**Plasmodium falciparum PF3D7_0824200 (Uncharacterized protein)**

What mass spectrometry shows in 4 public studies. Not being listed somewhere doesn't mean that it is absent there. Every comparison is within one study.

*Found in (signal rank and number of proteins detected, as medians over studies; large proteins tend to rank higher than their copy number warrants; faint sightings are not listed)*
• stage V gametocytes | rank 1200 of 2300 (1 study)
• cultured cells | rank 1800 of 3800 (2 studies)
• gametocytes | rank 2000 of 4300 (1 study)
• asexual blood stage (Plasmodium falciparum with Homo sapiens) | rank 2700 of 5900 (1 study)

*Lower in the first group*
• GID2 knockout vs wild type — Plasmodium falciparum parasites in cultured human red blood cells, whole cell lysate — 1.7x (n=5)
• DPL deletion vs wild type, day 6 — Plasmodium falciparum IGP2 gametocytes in cultured human red blood cells — 1.9x (n=4)
• DPL deletion vs wild type, day 9 — Plasmodium falciparum IGP2 gametocytes in cultured human red blood cells — 2.7x (n=4)
• DPL deletion vs wild type, day 12 — Plasmodium falciparum IGP2 gametocytes in cultured human red blood cells — 3.1x (n=4)